Title: PF3D7_1112500 (RNA transcription, translation and transport factor protein, putative), Plasmodium falciparum

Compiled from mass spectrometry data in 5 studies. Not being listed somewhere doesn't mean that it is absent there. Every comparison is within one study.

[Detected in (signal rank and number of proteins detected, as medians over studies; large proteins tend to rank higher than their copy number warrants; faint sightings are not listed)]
  stage V gametocytes | no. 690 of 2300 (1 study)
  gametocytes | no. 1100 of 4300 (1 study)
  cultured cells | no. 1100 of 3800 (2 studies, 980 to 1300)
  asexual blood stage (Plasmodium falciparum with Homo sapiens) | no. 2200 of 5900 (1 study)

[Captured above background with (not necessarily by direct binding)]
  rapalog vs no rapalog (C-terminal miniTurbo), in streptavidin pull-downs from asynchronous blood-stage Plasmodium falciparum parasites with endogenously tagged AP4 mu subunit and C-terminally fused miniTurbo: 2.2-fold (n=2)
  rapalog vs no rapalog (N-terminal miniTurbo), in streptavidin pull-downs from asynchronous blood-stage Plasmodium falciparum parasites with endogenously tagged AP4 mu subunit and N-terminally fused miniTurbo: 2.2-fold (n=2)